Title: tyrS Tyrosine--tRNA ligase in Escherichia coli [P0AGJ9]

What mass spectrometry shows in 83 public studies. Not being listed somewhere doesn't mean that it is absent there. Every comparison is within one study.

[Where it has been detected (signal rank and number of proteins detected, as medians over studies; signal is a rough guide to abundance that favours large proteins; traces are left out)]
  cultured cells (Escherichia coli with Escherichia virus T7): #220 of 2700 (1 study)
  cultured cells (Escherichia coli with Piromyces finnis): #200 of 1600 (1 study)
  cultured cells (Escherichia coli with Eggerthella lenta): #200 of 1300 (1 study)
  cultured cells: #290 of 1600 (70 studies, middle half 220 to 360)
  cultured cells (Escherichia coli with Escherichia phage hildybeyeler): #440 of 2400 (1 study)
  adhered cells: #330 of 1000 (1 study)
  biofilm: #510 of 2100 (2 studies, 450 to 580)
  SNU-C5 cells (Homo sapiens with Escherichia coli): #4500 of 9100 (1 study)

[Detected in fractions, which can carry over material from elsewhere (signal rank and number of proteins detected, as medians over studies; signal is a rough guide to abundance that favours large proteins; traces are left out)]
  cultured cells, soluble fraction: #140 of 2100 (1 study)
  cultured cells, soluble high molecular weight fraction: #150 of 1800 (1 study)
  culture medium (Escherichia phage lambda with Escherichia coli): #210 of 1500 (1 study)
  cultured cells, OOPS interphase: #180 of 1100 (1 study)
  cultured cells, protein aggregates: #270 of 2400 (1 study)
  cultured cells, 30S ribosomal particles: #210 of 1000 (1 study)
  cultured cells, 20S particles: #230 of 1100 (1 study)
  cultured cells, insoluble fraction: #350 of 1600 (2 studies, 210 to 480)
  cultured cells, inclusion bodies: #330 of 1100 (1 study)
  cultured cells, membrane vesicles, gradient fraction 10: #340 of 1100 (1 study)
  cultured cells, membrane vesicles: #400 of 1500 (1 study)
  cultured cells, membrane vesicles, gradient fraction 8: #520 of 2000 (1 study)

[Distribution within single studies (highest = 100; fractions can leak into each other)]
  fractions of cultured cells: membrane vesicles 100, membrane vesicles, gradient fraction 8 98, membrane vesicles, gradient fraction 10 84, membrane vesicles, gradient fraction 7 82, down to membrane vesicles, gradient fraction 3 54
  fractions of cultured cells: Tris-soluble fraction 100

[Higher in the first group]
  periplasmic hGH production (DsbA signal peptide) vs empty vector, in Escherichia coli W3110 Δrha cells carrying a rhamnose-inducible expression vector, grown in LB: 1.8× (n=3)
  periplasmic hGH production (Hbp signal peptide) vs empty vector, in Escherichia coli W3110 Δrha cells carrying a rhamnose-inducible expression vector, grown in LB: 1.9× (n=3)
  periplasmic hGH production (OmpA signal peptide) vs empty vector, in Escherichia coli W3110 Δrha cells carrying a rhamnose-inducible expression vector, grown in LB: 1.7× (n=3)
  periplasmic hGH production (PhoA signal peptide) vs empty vector, in Escherichia coli W3110 Δrha cells carrying a rhamnose-inducible expression vector, grown in LB: 1.8× (n=3)
  miaA deletion vs wild type, in extraintestinal pathogenic Escherichia coli strain UTI89 grown in LB to mid-log phase: 2.1× (n=3)
  early stationary phase vs exponential phase, in OOPS interphase (protein-RNA adducts) from UV-cross-linked Escherichia coli K-12 DH5α cells grown in M9LB medium: 1.4× (n=3)
  EPEC-0 infection (2 h) vs uninfected, in human SNU-C5 colorectal cancer cells: 8.9× (n=2)
  EPEC-1 infection (2 h) vs uninfected, in human SNU-C5 colorectal cancer cells: 43× (n=2)
  EPEC-2 infection (2 h) vs uninfected, in human SNU-C5 colorectal cancer cells: 33× (n=2)
  EPEC-1 TirAA infection (2 h) vs uninfected, in human SNU-C5 colorectal cancer cells: 51× (n=2)

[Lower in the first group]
  5x rnpA49 amplification vs rnpA49 parent, both at 30 C, in Escherichia coli K-12 MG1655 cultures: 1.4× (n=2)
  5x rnpA49 amplification vs rnpA49 parent, both at 40 C, in Escherichia coli K-12 MG1655 cultures: 1.3× (n=2)